**OSJNBa0047E24.27 – Stress-related protein in Oryza sativa**

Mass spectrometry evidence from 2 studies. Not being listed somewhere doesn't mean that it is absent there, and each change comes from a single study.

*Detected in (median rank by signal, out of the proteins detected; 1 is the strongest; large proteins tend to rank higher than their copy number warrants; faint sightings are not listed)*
- seed [rank 280 of 6000 (1 study)]

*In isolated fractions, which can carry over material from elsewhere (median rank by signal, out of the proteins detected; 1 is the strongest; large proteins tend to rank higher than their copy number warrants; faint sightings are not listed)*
- mature grain, starch granules [rank 130 of 1200 (1 study)]

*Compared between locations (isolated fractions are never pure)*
- Oryza sativa; seed vs leaf: 230× higher (n=3)